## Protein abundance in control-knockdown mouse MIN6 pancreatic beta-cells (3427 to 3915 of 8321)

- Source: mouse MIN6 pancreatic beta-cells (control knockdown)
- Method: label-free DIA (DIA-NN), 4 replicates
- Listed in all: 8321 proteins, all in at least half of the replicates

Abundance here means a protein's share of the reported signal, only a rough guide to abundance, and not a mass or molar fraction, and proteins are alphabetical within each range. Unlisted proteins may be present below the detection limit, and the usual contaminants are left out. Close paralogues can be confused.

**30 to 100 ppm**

| gene | protein |
| --- | --- |
| 1810009A15Rik | RIKEN cDNA 1810009A15 gene |
| Abca3 | Phospholipid-transporting ATPase ABCA3 |
| Abcb1b | ATP-dependent translocase ABCB1 |
| Abcf2 | ATP-binding cassette sub-family F member 2 |
| Abcg1 | ATP-binding cassette sub-family G member 1 |
| Abhd10 | Palmitoyl-protein thioesterase ABHD10, mitochondrial |
| Abhd17a | Alpha/beta hydrolase domain-containing protein 17A |
| Abr | Active breakpoint cluster region-related protein |
| Acad11 | Acyl-CoA dehydrogenase family member 11 |
| Acadm | Medium-chain specific acyl-CoA dehydrogenase, mitochondrial |
| Acyp1 | Acylphosphatase-1 |
| Adgrl3 | Adhesion G protein-coupled receptor L3 |
| Adprs | ADP-ribosylhydrolase ARH3 |
| Afdn | Afadin |
| Aftph | Aftiphilin |
| Aga | N(4)-(beta-N-acetylglucosaminyl)-L-asparaginase |
| Ahsa2 | Activator of 90 kDa heat shock protein ATPase homolog 2 |
| Akap13 | A-kinase anchor protein 13 |
| Akr7a2 | Aflatoxin B1 aldehyde reductase member 2 |
| Alg10b | Dol-P-Glc:Glc(2)Man(9)GlcNAc(2)-PP-Dol alpha-1,2-glucosyltransferase |
| Alg6 | Dolichyl pyrophosphate Man9GlcNAc2 alpha-1,3-glucosyltransferase |
| Anapc2 | Anaphase-promoting complex subunit 2 |
| Ank2 | Ankyrin-2 |
| Ankib1 | Ankyrin repeat and IBR domain-containing protein 1 |
| Ankrd17 | Ankyrin repeat domain-containing protein 17 |
| Ankrd46 | Ankyrin repeat domain-containing protein 46 |
| Ankzf1 | tRNA endonuclease ANKZF1 |
| Ano10 | Anoctamin-10 |
| Ap2s1 | AP-2 complex subunit sigma |
| Ap3m1 | AP-3 complex subunit mu-1 |
| Arhgap5 | Rho GTPase-activating protein 5 |
| Arhgef1 | Rho guanine nucleotide exchange factor 1 |
| Arhgef11 | Rho guanine nucleotide exchange factor 11 |
| Arhgef16 | Rho guanine nucleotide exchange factor 16 |
| Arhgef18 | Rho guanine nucleotide exchange factor 18 |
| Arid1b | AT-rich interactive domain-containing protein 1B |
| Armc6 | Armadillo repeat-containing protein 6 |
| Armt1 | Damage-control phosphatase ARMT1 |
| Arsa | Arylsulfatase A |
| Asah2 | Neutral ceramidase |
| Asf1b | Histone chaperone ASF1B |
| Astn1 | Astrotactin-1 |
| Atad2b | ATPase family, AAA domain containing 2B |
| Atg13 | Autophagy-related protein 13 |
| Atg16l1 | Autophagy-related protein 16-1 |
| Atg4b | Cysteine protease ATG4B |
| B3galt4 | Beta-1,3-galactosyltransferase 4 |
| B3GNT2 | N-acetyllactosaminide beta-1,3-N-acetylglucosaminyltransferase 2 |
| Basp1 | Brain acid soluble protein 1 |
| Bod1l | Biorientation of chromosomes in cell division protein 1-like 1 |
| Bphl | Serine hydrolase BPHL |
| Brat1 | Integrator complex assembly factor BRAT1 |
| Brcc3 | Lys-63-specific deubiquitinase BRCC36 |
| Brox | BRO1 domain-containing protein BROX |
| Btbd2 | BTB domain containing 2 |
| Bud31 | Protein BUD31 homolog |
| C1galt1c1 | C1GALT1-specific chaperone 1 |
| Cactin | Splicing factor Cactin |
| Cand2 | Cullin-associated NEDD8-dissociated protein 2 |
| Capns1 | Calpain small subunit 1 |
| Castor2 | Cytosolic arginine sensor for mTORC1 subunit 2 |
| Cblb | E3 ubiquitin-protein ligase CBL-B |
| Ccdc167 | Coiled-coil domain-containing protein 167 |
| Ccdc22 | Coiled-coil domain-containing protein 22 |
| Ccdc43 | Coiled-coil domain-containing protein 43 |
| Ccdc93 | Coiled-coil domain-containing protein 93 |
| Ccpg1 | Cell cycle progression protein 1 |
| Cd2bp2 | CD2 antigen cytoplasmic tail-binding protein 2 |
| Cdc37 | Hsp90 co-chaperone Cdc37 |
| Cdc6 | Cell division control protein 6 homolog |
| Cdca2 | Cell division cycle-associated protein 2 |
| Cdhr2 | Cadherin-related family member 2 |
| Cdk12 | Cyclin-dependent kinase 12 |
| Cdk5rap1 | Mitochondrial tRNA methylthiotransferase CDK5RAP1 |
| Chmp3 | Charged multivesicular body protein 3 |
| Clasp1 | CLIP associating protein 1 |
| Clgn | Calmegin |
| Clns1a | Methylosome subunit pICln |
| Cnnm4 | Metal transporter CNNM4 |
| Commd9 | COMM domain-containing protein 9 |
| Cops7a | COP9 signalosome complex subunit 7a |
| Cops8 | COP9 signalosome complex subunit 8 |
| Copz2 | Coatomer subunit zeta-2 |
| Cpox | Oxygen-dependent coproporphyrinogen-III oxidase, mitochondrial |
| Cpsf7 | Cleavage and polyadenylation specificity factor subunit 7 |
| Crnkl1 | Crooked neck-like protein 1 |
| Ctps2 | CTP synthase 2 |
| Cul1 | Cullin-1 |
| Cul4a | Cullin-4A |
| Cul9 | Cullin-9 |
| Cwc15 | Spliceosome-associated protein CWC15 homolog |
| Cwf19l1 | CWF19-like protein 1 |
| Cyb5r1 | NADH-cytochrome b5 reductase 1 |
| Czib | CXXC motif containing zinc binding protein |
| Dab2ip | Disabled homolog 2-interacting protein |
| Dcaf10 | DDB1- and CUL4-associated factor 10 |
| Ddx39a | ATP-dependent RNA helicase DDX39A |
| Decr2 | Peroxisomal 2,4-dienoyl-CoA reductase [(3E)-enoyl-CoA-producing] |
| Denr | Density-regulated protein |
| Dgcr2 | DiGeorge syndrome critical region gene 2 |
| Dgkd | Diacylglycerol kinase delta |
| Dgkg | Diacylglycerol kinase gamma |
| Dhcr7 | 7-dehydrocholesterol reductase |
| Dhrs13 | Dehydrogenase/reductase SDR family member 13 |
| Diaph1 | Protein diaphanous homolog 1 |
| Diaph2 | Protein diaphanous homolog 2 |
| Dmac2l | ATP synthase subunit s, mitochondrial |
| Dmxl1 | DmX-like protein 1 |
| Dnajb1 | DnaJ homolog subfamily B member 1 |
| Dnajc15 | DnaJ homolog subfamily C member 15 |
| Dnajc24 | DnaJ homolog subfamily C member 24 |
| Dnm1l | Dynamin-1-like protein |
| Dohh | Deoxyhypusine hydroxylase |
| Dpysl5 | Dihydropyrimidinase-related protein 5 |
| Dusp23 | Dual specificity protein phosphatase 23 |
| Dxo | Decapping and exoribonuclease protein |
| Dync1li2 | Cytoplasmic dynein 1 light intermediate chain 2 |
| Ebp | 3-beta-hydroxysteroid-Delta(8),Delta(7)-isomerase |
| Efcab14 | EF-hand calcium-binding domain-containing protein 14 |
| Ehhadh | Peroxisomal bifunctional enzyme |
| Eif1ad | Probable RNA-binding protein EIF1AD |
| Eif2b2 | Translation initiation factor eIF2B subunit beta |
| Eif2b5 | Translation initiation factor eIF2B subunit epsilon |
| Eif2d | Eukaryotic translation initiation factor 2D |
| Eif4e2 | Eukaryotic translation initiation factor 4E type 2 |
| Elf2 | ETS-related transcription factor Elf-2 |
| Elovl4 | Very long chain fatty acid elongase 4 |
| Emc3 | ER membrane protein complex subunit 3 |
| Emc4 | ER membrane protein complex subunit 4 |
| Emc6 | ER membrane protein complex subunit 6 |
| Enah | Protein enabled homolog |
| Ensa | Alpha-endosulfine |
| Epcam | Epithelial cell adhesion molecule |
| Ephx4 | Epoxide hydrolase 4 |
| Eral1 | GTPase Era, mitochondrial |
| Erlin1 | Erlin-1 |
| Ext2 | Exostosin-2 |
| Ezh2 | Histone-lysine N-methyltransferase EZH2 |
| F8a1 | 40-kDa huntingtin-associated protein |
| Faf1 | FAS-associated factor 1 |
| Fam185a | Protein FAM185A |
| Fam234a | Protein FAM234A |
| Fam91a1 | Protein FAM91A1 |
| Fam98a | Protein FAM98A |
| Fbxo22 | F-box only protein 22 |
| Fbxo6 | F-box only protein 6 |
| Fbxw8 | F-box/WD repeat-containing protein 8 |
| Fcsk | L-fucose kinase |
| Fhit | Bis(5'-adenosyl)-triphosphatase |
| Fmnl2 | Formin-like protein 2 |
| Fntb | Protein farnesyltransferase subunit beta |
| Frmd5 | FERM domain containing 5 |
| Gar1 | H/ACA ribonucleoprotein complex subunit 1 |
| Gatad2a | Transcriptional repressor p66 alpha |
| Gclc | Glutamate--cysteine ligase catalytic subunit |
| Get4 | Golgi to ER traffic protein 4 homolog |
| Gmip | GEM-interacting protein |
| Gmpr2 | GMP reductase 2 |
| Gnl3 | Guanine nucleotide-binding protein-like 3 |
| Gnpda2 | Glucosamine-6-phosphate deaminase 2 |
| Gpr89 | Golgi pH regulator |
| Gramd1b | Protein Aster-B |
| Grb2 | Growth factor receptor-bound protein 2 |
| Gria3 | Glutamate receptor 3 |
| Grn | Progranulin |
| Gtf2h2 | General transcription factor IIH subunit 2 |
| Gtf2h3 | General transcription factor IIH subunit 3 |
| Gtf3c4 | General transcription factor 3C polypeptide 4 |
| Gtpbp1 | GTP-binding protein 1 |
| Gys1 | Glycogen [starch] synthase, muscle |
| Hapln4 | Hyaluronan and proteoglycan link protein 4 |
| Hdac3 | Histone deacetylase 3 |
| Hikeshi | Protein Hikeshi |
| Hint3 | Adenosine 5'-monophosphoramidase HINT3 |
| Hip1 | Huntingtin-interacting protein 1 |
| Hmbs | Porphobilinogen deaminase |
| Hmgb3 | High mobility group protein B3 |
| Hmgcs1 | Hydroxymethylglutaryl-CoA synthase, cytoplasmic |
| Hmmr | Hyaluronan mediated motility receptor |
| Hnrnph3 | Heterogeneous nuclear ribonucleoprotein H3 |
| Hook2 | Protein Hook homolog 2 |
| Hs1bp3 | HCLS1-binding protein 3 |
| Hsdl2 | Hydroxysteroid dehydrogenase-like protein 2 |
| Hsf1 | Heat shock factor 1 |
| Htatip2 | Protein HTATIP2 |
| Iah1 | Isoamyl acetate-hydrolyzing esterase 1 homolog |
| Ice1 | Little elongation complex subunit 1 |
| Ift22 | Intraflagellar transport protein 22 homolog |
| Igtp | Immunity-related GTPase family M protein 3 |
| Ilkap | Integrin-linked kinase-associated serine/threonine phosphatase 2C |
| Insr | Insulin receptor |
| Ints5 | Integrator complex subunit 5 |
| Ints6 | Integrator complex subunit 6 |
| Ints8 | Integrator complex subunit 8 |
| Ipo9 | Importin-9 |
| Isl1 | Insulin gene enhancer protein ISL-1 |
| Ist1 | IST1 homolog |
| Jmjd7 | Bifunctional peptidase and (3S)-lysyl hydroxylase Jmjd7 |
| Jpt1 | Jupiter microtubule associated homolog 1 |
| Kat2b | Histone acetyltransferase KAT2B |
| Kdm4b | Lysine-specific demethylase 4B |
| Knop1 | Lysine-rich nucleolar protein 1 |
| L2hgdh | L-2-hydroxyglutarate dehydrogenase, mitochondrial |
| Lad1 | Ladinin-1 |
| Ldhb | L-lactate dehydrogenase B chain |
| Ldlr | Low-density lipoprotein receptor |
| Lima1 | LIM domain and actin-binding protein 1 |
| Llph | Protein LLP homolog |
| Lrba | LPS-responsive beige-like anchor |
| Lrch3 | DISP complex protein LRCH3 |
| Lrrc24 | Leucine-rich repeat-containing protein 24 |
| Luc7l3 | Luc7-like protein 3 |
| Mad2l1bp | MAD2L1-binding protein |
| Madd | MAP kinase-activating death domain protein |
| Maged1 | Melanoma-associated antigen D1 |
| Map2k2 | Dual specificity mitogen-activated protein kinase kinase 2 |
| Map2k3 | Dual specificity mitogen-activated protein kinase kinase 3 |
| Map2k4 | Dual specificity mitogen-activated protein kinase kinase 4 |
| Map4 | Microtubule-associated protein 4 |
| Map4k5 | Mitogen-activated protein kinase kinase kinase kinase 5 |
| Map7 | Microtubule-associated protein 7 |
| Marchf6 | E3 ubiquitin-protein ligase MARCHF6 |
| Mbp | Myelin basic protein |
| Mbtps1 | Membrane-bound transcription factor site-1 protease |
| Mcm3ap | Germinal-center associated nuclear protein |
| Mcts1 | Malignant T-cell-amplified sequence 1 |
| Med15 | Mediator of RNA polymerase II transcription subunit 15 |
| Med22 | Mediator of RNA polymerase II transcription subunit 22 |
| Med25 | Mediator of RNA polymerase II transcription subunit 25 |
| Memo1 | Protein MEMO1 |
| Mfap1a/Mfap1b | Microfibrillar-associated protein 1A |
| Mfn2 | Mitofusin-2 |
| Mgst3 | Glutathione S-transferase 3, mitochondrial |
| Mkln1 | Muskelin |
| Mkrn2 | E3 ubiquitin-protein ligase makorin-2 |
| Mmtag2 | Multiple myeloma tumor-associated protein 2 homolog |
| Mrm3 | rRNA methyltransferase 3, mitochondrial |
| Mroh1 | Maestro heat-like repeat-containing protein family member 1 |
| Mrpl1 | Large ribosomal subunit protein uL1m |
| Mrpl22 | Large ribosomal subunit protein uL22m |
| Mrpl28 | Large ribosomal subunit protein bL28m |
| Mrpl33 | Large ribosomal subunit protein bL33m |
| Mrpl39 | Large ribosomal subunit protein mL39 |
| Mrpl47 | Large ribosomal subunit protein uL29m |
| Mrps22 | Small ribosomal subunit protein mS22 |
| Mrps24 | Small ribosomal subunit protein uS3m |
| Mrps27 | Small ribosomal subunit protein mS27 |
| Mrps28 | Small ribosomal subunit protein bS1m |
| Mrps7 | Small ribosomal subunit protein uS7m |
| Msmo1 | Methylsterol monooxygenase 1 |
| Mtcl1 | Microtubule cross-linking factor 1 |
| Mtcl3 | Microtubule cross-linking factor 3 |
| Mtif2 | Translation initiation factor IF-2, mitochondrial |
| Mtrf1l | Peptide chain release factor 1-like, mitochondrial |
| Mttp | Microsomal triglyceride transfer protein large subunit |
| Mtx3 | Metaxin |
| Myadm | Myeloid-associated differentiation marker |
| Myo19 | Unconventional myosin-XIX |
| Nampt | Nicotinamide phosphoribosyltransferase |
| Naxe | NAD(P)H-hydrate epimerase |
| Ncapg | Non-SMC condensin I complex, subunit G |
| Ncapg2 | Condensin-2 complex subunit G2 |
| Ncaph | Condensin complex subunit 2 |
| Ndufa7 | NADH dehydrogenase [ubiquinone] 1 alpha subcomplex subunit 7 |
| Ndufaf6 | NADH dehydrogenase (ubiquinone) complex I, assembly factor 6 |
| Ndufv3 | NADH:ubiquinone oxidoreductase core subunit V3 |
| Neil2 | Endonuclease 8-like 2 |
| Nelfb | Negative elongation factor B |
| Nell1 | Protein kinase C-binding protein NELL1 |
| Neurl4 | Neuralized-like protein 4 |
| Nfix | Nuclear factor 1 X-type |
| Nfrkb | Nuclear factor related to kappa-B-binding protein |
| Nfx1 | Transcriptional repressor NF-X1 |
| Nmd3 | 60S ribosomal export protein NMD3 |
| Noc4l | Nucleolar complex protein 4 homolog |
| Nop2 | NOP2 nucleolar protein |
| Nr3c1 | Glucocorticoid receptor |
| Nrcam | Neuronal cell adhesion molecule |
| Nudt16l1 | Tudor-interacting repair regulator protein |
| Nup35 | Nucleoporin NUP35 |
| Nup42 | Nucleoporin NUP42 |
| Nup88 | Nuclear pore complex protein Nup88 |
| Nusap1 | Nucleolar and spindle-associated protein 1 |
| Obsl1 | Obscurin-like protein 1 |
| Ocrl | Inositol polyphosphate 5-phosphatase OCRL |
| Ofd1 | Centriole and centriolar satellite protein OFD1 |
| Ogg1 | N-glycosylase/DNA lyase |
| Opa3 | Optic atrophy 3 protein homolog |
| Osbpl11 | Oxysterol-binding protein-related protein 11 |
| Osbpl5 | Oxysterol-binding protein-related protein 5 |
| Ovca2 | Esterase OVCA2 |
| Oxa1l | Mitochondrial inner membrane protein OXA1L |
| Oxnad1 | Oxidoreductase NAD-binding domain-containing protein 1 |
| Oxsr1 | Serine/threonine-protein kinase OSR1 |
| Pacs1 | Phosphofurin acidic cluster sorting protein 1 |
| Pafah1b3 | Platelet-activating factor acetylhydrolase IB subunit alpha1 |
| Pan3 | PAN2-PAN3 deadenylation complex subunit Pan3 |
| Paox | Peroxisomal N(1)-acetyl-spermine/spermidine oxidase |
| Parl | Presenilin-associated rhomboid-like protein, mitochondrial |
| Patl1 | Protein PAT1 homolog 1 |
| Pax6 | Paired box protein Pax-6 |
| Pccb | Propionyl-CoA carboxylase beta chain, mitochondrial |
| Pcdhga6 | Protocadherin gamma A6 |
| Pcolce | Procollagen C-endopeptidase enhancer 1 |
| Pcsk9 | Proprotein convertase subtilisin/kexin type 9 |
| Pdcd4 | Programmed cell death protein 4 |
| Pde4b | Phosphodiesterase |
| Pdlim5 | PDZ and LIM domain protein 5 |
| Pelo | Protein pelota homolog |
| Pepd | Xaa-Pro dipeptidase |
| Per1 | Period circadian protein homolog 1 |
| Pfkfb3 | 6-phosphofructo-2-kinase/fructose-2,6-biphosphatase 3 |
| Pgm2 | Phosphopentomutase |
| Pias4 | E3 SUMO-protein ligase PIAS4 |
| Pigb | GPI alpha-1,2-mannosyltransferase 3 |
| Pih1d1 | PIH1 domain-containing protein 1 |
| Pik3r4 | Phosphoinositide 3-kinase regulatory subunit 4 |
| Pip5k1a | Phosphatidylinositol 4-phosphate 5-kinase type-1 alpha |
| Pitpnb | Phosphatidylinositol transfer protein beta isoform |
| Plaa | Phospholipase A-2-activating protein |
| Pno1 | RNA-binding protein PNO1 |
| Pold2 | DNA polymerase delta subunit 2 |
| Pole | DNA polymerase epsilon catalytic subunit A |
| Polr2c | DNA-directed RNA polymerase II subunit RPB3 |
| Polr2j | DNA-directed RNA polymerase II subunit RPB11 |
| Polr3b | DNA-directed RNA polymerase III subunit RPC2 |
| Ppfibp1 | Liprin-beta-1 |
| Ppil1 | Peptidyl-prolyl cis-trans isomerase-like 1 |
| Ppm1e | Protein phosphatase 1E |
| Ppp1r12c | Protein phosphatase 1 regulatory subunit 12C |
| Ppp2r5c | Serine/threonine-protein phosphatase 2A 56 kDa regulatory subunit gamma isoform |
| Ppp2r5d | Serine/threonine-protein phosphatase 2A 56 kDa regulatory subunit |
| Ppp4r2 | Serine/threonine-protein phosphatase 4 regulatory subunit 2 |
| Prom1 | Prominin-1 |
| Prpf38a | Pre-mRNA-splicing factor 38A |
| Prpf39 | Pre-mRNA-processing factor 39 |
| Prpf40b | Pre-mRNA-processing factor 40 homolog B |
| Ptges2 | Prostaglandin E synthase 2 |
| Ptpn23 | Tyrosine-protein phosphatase non-receptor type 23 |
| Ptprm | Receptor-type tyrosine-protein phosphatase mu |
| Q5EBG8 | Uncharacterized protein C1orf50 homolog |
| Qrsl1 | Glutamyl-tRNA(Gln) amidotransferase subunit A, mitochondrial |
| Rab24 | Ras-related protein Rab-24 |
| Rab8a | Ras-related protein Rab-8A |
| Rad17 | Cell cycle checkpoint protein RAD17 |
| Rae1 | mRNA export factor |
| Rala | Ras-related protein Ral-A |
| Rassf2 | Ras association domain-containing protein 2 |
| Rbbp6 | E3 ubiquitin-protein ligase RBBP6 |
| Rbm12b1 | RNA-binding protein 12B-A |
| Rbm27 | RNA-binding protein 27 |
| Rbsn | Rabenosyn-5 |
| Rcl1 | RNA 3'-terminal phosphate cyclase-like protein |
| Rdh12 | Retinol dehydrogenase 12 |
| Rdh14 | Retinol dehydrogenase 14 |
| Recql | ATP-dependent DNA helicase Q1 |
| Rint1 | RAD50-interacting protein 1 |
| Rnaset2a/Rnaset2b | Ribonuclease T2-A |
| RO60 | RNA-binding protein Ro60 |
| Rp2 | Protein XRP2 |
| Rpia | Ribose-5-phosphate isomerase |
| Rpp30 | Ribonuclease P protein subunit p30 |
| Rraga | Ras-related GTP-binding protein A |
| Rrp12 | RRP12-like protein |
| Rsbn1 | Lysine-specific demethylase 9 |
| Rtl8b | CAAX box 1 homolog A (Human) |
| S2bpcox16 | Cytochrome c oxidase assembly protein COX16 homolog, mitochondrial |
| Saraf | Store-operated calcium entry-associated regulatory factor |
| Sbf1 | Myotubularin-related protein 5 |
| Sbno1 | Protein strawberry notch homolog 1 |
| Scaf1 | Splicing factor, arginine/serine-rich 19 |
| Scaf11 | SR-related CTD-associated factor 11 |
| Scaf8 | SR-related and CTD-associated factor 8 |
| Scamp2 | Secretory carrier-associated membrane protein 2 |
| Sccpdh | Saccharopine dehydrogenase-like oxidoreductase |
| Sdf2 | Stromal cell-derived factor 2 |
| Sec14l1 | SEC14-like protein 1 |
| Septin10 | Septin-10 |
| Septin8 | Septin-8 |
| Serinc1 | Serine incorporator 1 |
| Setd2 | Histone-lysine N-methyltransferase SETD2 |
| Sfr1 | Swi5-dependent recombination DNA repair protein 1 homolog |
| Sh3glb2 | Endophilin-B2 |
| Sigmar1 | Sigma non-opioid intracellular receptor 1 |
| Sipa1l3 | Signal-induced proliferation-associated 1-like protein 3 |
| Sirpa | Tyrosine-protein phosphatase non-receptor type substrate 1 |
| Slc30a6 | Zinc transporter 6 |
| Slc38a2 | Sodium-coupled neutral amino acid symporter 2 |
| Slc38a4 | Sodium-coupled neutral amino acid transporter 4 |
| Slc44a1 | Choline transporter-like protein 1 |
| Slc7a1 | High affinity cationic amino acid transporter 1 |
| Slc7a14 | Solute carrier family 7 member 14 |
| Slc7a4 | Solute carrier family 7 (cationic amino acid transporter, y+ system), member 4 |
| Slc7a8 | Large neutral amino acids transporter small subunit 2 |
| Slc8a1 | Sodium/calcium exchanger 1 |
| Slk | STE20-like serine/threonine-protein kinase |
| Smpd2 | Sphingomyelin phosphodiesterase 2 |
| Smpd4 | Sphingomyelin phosphodiesterase 4 |
| Snrpc | U1 small nuclear ribonucleoprotein C |
| Sort1 | Sortilin |
| Sptb | Spectrin beta chain |
| Sqle | Squalene monooxygenase |
| Srcap | Snf2-related CREBBP activator protein |
| Srfbp1 | Serum response factor-binding protein 1 |
| Srxn1 | Sulfiredoxin-1 |
| Stat1 | Signal transducer and activator of transcription |
| Stat3 | Signal transducer and activator of transcription 3 |
| Stat5b | Signal transducer and activator of transcription 5B |
| Strada | STE20-related kinase adapter protein alpha |
| Strbp | Spermatid perinuclear RNA-binding protein |
| Stx7 | Syntaxin-7 |
| Sugp1 | SURP and G-patch domain-containing protein 1 |
| Suox | Sulfite oxidase, mitochondrial |
| Supv3l1 | ATP-dependent RNA helicase SUPV3L1, mitochondrial |
| Swi5 | DNA repair protein SWI5 homolog |
| Synpo | Synaptopodin |
| Szt2 | KICSTOR complex protein SZT2 |
| Taf5l | TAF5-like RNA polymerase II p300/CBP-associated factor-associated factor 65 kDa subunit 5L |
| Tasor2 | Protein TASOR 2 |
| Tbc1d15 | TBC1 domain family member 15 |
| Tbc1d4 | TBC1 domain family member 4 |
| Tbl1x | F-box-like/WD repeat-containing protein TBL1X |
| Tcerg1 | Transcription elongation regulator 1 |
| Tcirg1 | V-type proton ATPase subunit a |
| Tdrd3 | Tudor domain-containing protein 3 |
| Tfdp1 | Transcription factor Dp-1 |
| Tgfbi | Transforming growth factor-beta-induced protein ig-h3 |
| Thoc1 | THO complex subunit 1 |
| Thoc6 | THO complex subunit 6 homolog |
| Thtpa | Thiamine-triphosphatase |
| Timm8b | Mitochondrial import inner membrane translocase subunit Tim8 B |
| Tk1 | Thymidine kinase, cytosolic |
| Tmc4 | Voltage-gated chloride channel TMC4 |
| Tmem104 | Transmembrane protein 104 |
| Tmem11 | Transmembrane protein 11, mitochondrial |
| Tmem181a | Transmembrane protein 181A |
| Tmem230 | Transmembrane protein 230 |
| Tonsl | Tonsoku-like protein |
| Tradd | Tumor necrosis factor receptor type 1-associated DEATH domain protein |
| Trappc5 | Trafficking protein particle complex subunit 5 |
| Trappc6b | Trafficking protein particle complex subunit 6B |
| Trim25 | E3 ubiquitin/ISG15 ligase TRIM25 |
| Trim36 | E3 ubiquitin-protein ligase Trim36 |
| Trmt2a | tRNA (uracil-5-)-methyltransferase homolog A |
| Tspan31 | Tetraspanin-31 |
| Tspan6 | Tetraspanin-6 |
| Ttc5 | Tetratricopeptide repeat protein 5 |
| Ttyh1 | Protein tweety homolog 1 |
| Tubgcp3 | Gamma-tubulin complex component 3 |
| Tubgcp4 | Gamma-tubulin complex component 4 |
| Tyk2 | Non-receptor tyrosine-protein kinase TYK2 |
| Tyw1 | S-adenosyl-L-methionine-dependent tRNA 4-demethylwyosine synthase TYW1 |
| Ube2g2 | Ubiquitin-conjugating enzyme E2 G2 |
| Ube2k | Ubiquitin-conjugating enzyme E2 K |
| Ube2s | Ubiquitin-conjugating enzyme E2 S |
| Ubfd1 | Ubiquitin domain-containing protein UBFD1 |
| Ubr3 | E3 ubiquitin-protein ligase UBR3 |
| Ubxn6 | UBX domain-containing protein 6 |
| Uckl1 | Uridine-cytidine kinase-like 1 |
| Ugdh | UDP-glucose 6-dehydrogenase |
| Usp35 | ubiquitinyl hydrolase 1 |
| Utp14a | U3 small nucleolar RNA-associated protein 14 homolog A |
| Vamp2 | Vesicle-associated membrane protein 2 |
| Vdr | Vitamin D3 receptor |
| Vldlr | Very low-density lipoprotein receptor |
| Vps28 | Vacuolar protein sorting-associated protein 28 homolog |
| Vps35l | VPS35 endosomal protein-sorting factor-like |
| Vps37a | Vacuolar protein sorting-associated protein 37A |
| Vps50 | Syndetin |
| Vrk1 | Serine/threonine-protein kinase VRK1 |
| Vrk3 | Serine/threonine-protein kinase VRK3 |
| Vta1 | Vacuolar protein sorting-associated protein VTA1 homolog |
| Vti1b | Vesicle transport through interaction with t-SNAREs 1B |
| Wdr18 | WD repeat-containing protein 18 |
| Wdr37 | WD repeat-containing protein 37 |
| Wdr62 | WD repeat domain 62 |
| Wdr77 | Methylosome protein WDR77 |
| Wdr82 | WD repeat-containing protein 82 |
| Wee1 | Wee1-like protein kinase |
| Wtap | Pre-mRNA-splicing regulator WTAP |
| Wwox | WW domain-containing oxidoreductase |
| Xrcc6 | X-ray repair cross-complementing protein 6 |
| Yeats4 | YEATS domain-containing protein 4 |
| Yju2b | Probable splicing factor YJU2B |
| Ythdc2 | 3'-5' RNA helicase YTHDC2 |
| Ythdf2 | YTH domain-containing family protein 2 |
| Znf652 | Zinc finger protein 652 |
| Znf865 | Zinc finger protein 865 |
| Znhit2 | Zinc finger HIT domain-containing protein 2 |